## Slc24a5 (Sodium/potassium/calcium exchanger 5) in Mus musculus

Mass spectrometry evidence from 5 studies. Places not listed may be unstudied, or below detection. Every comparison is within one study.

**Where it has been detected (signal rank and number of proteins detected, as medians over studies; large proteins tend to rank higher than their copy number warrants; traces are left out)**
• cancer-associated fibroblasts [#2900 of 5500 (1 study)]
• IMG microglial cells [#5600 of 8100 (1 study)]

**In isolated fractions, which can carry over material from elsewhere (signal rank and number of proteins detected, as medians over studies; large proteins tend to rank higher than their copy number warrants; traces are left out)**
• B16-F1 cells, extracellular vesicles [#140 of 1500 (1 study)]
• B16-F1R2 cells, extracellular vesicles [#180 of 1500 (1 study)]
• B16-F10 cells, extracellular vesicles [#300 of 1400 (2 studies, 220 to 390)]

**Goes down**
• immortalized adult-derived mouse microglial (IMG) cells | interleukin-4 (24 h) vs untreated, in Kdm5b knockout cells | 1.6x (n=3)
• allograft tumors of mouse melanoma cells grown in C57BL/6 mice | Ndufs4 knockout vs non-targeting control | 2.3x (n=4)